# MIA3 Transport and Golgi organization protein 1 homolog in Bos taurus

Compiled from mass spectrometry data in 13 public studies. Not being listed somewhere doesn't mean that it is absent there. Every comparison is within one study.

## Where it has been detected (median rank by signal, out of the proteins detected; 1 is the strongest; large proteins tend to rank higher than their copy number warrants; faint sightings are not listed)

• testis	#300 of 4400 (1 study)
• embryo	#660 of 1700 (1 study)
• 8-12 cell embryo	#640 of 1600 (1 study)
• 4-6 cell embryo	#690 of 1600 (1 study)
• cumulus cells	#920 of 2100 (1 study)
• corpus luteum	#830 of 1700 (1 study)
• anterior pituitary	#1400 of 3800 (1 study)
• MDBK cells	#1300 of 3100 (1 study)
• MDBK cells (Bos taurus with Caprine alphaherpesvirus 1)	#1300 of 3100 (1 study)
• blastocyst	#1100 of 2200 (2 studies, 760 to 1400)
• arcuate nucleus	#1600 of 4300 (1 study)
• kidney	#1800 of 5200 (1 study)
• myoblasts	#1800 of 4800 (1 study)
• granulosa cells	#2200 of 4100 (1 study)

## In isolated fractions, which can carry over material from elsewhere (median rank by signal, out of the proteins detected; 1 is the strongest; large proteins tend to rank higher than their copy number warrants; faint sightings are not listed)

• liver, membranes	#310 of 1000 (1 study)

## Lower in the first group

• estrous cycle day 8-12 vs day 5-7 — corpus luteum of German Fleckvieh dairy cows — 1.8x (n=8)